**STIP1 homology and U-box containing protein 1 (STUB1), Macaca fascicularis**

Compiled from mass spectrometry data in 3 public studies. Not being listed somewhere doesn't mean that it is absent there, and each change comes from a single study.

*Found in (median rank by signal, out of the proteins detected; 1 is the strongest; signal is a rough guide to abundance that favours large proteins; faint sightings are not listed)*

* spinal cord — #1200 of 5200 (1 study)
* cerebral cortex — #1600 of 5300 (1 study)
* liver — #2300 of 4300 (1 study)

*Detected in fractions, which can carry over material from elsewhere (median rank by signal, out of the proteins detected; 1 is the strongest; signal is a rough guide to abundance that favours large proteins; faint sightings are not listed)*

* cerebral cortex, synaptosomes — #700 of 7900 (1 study)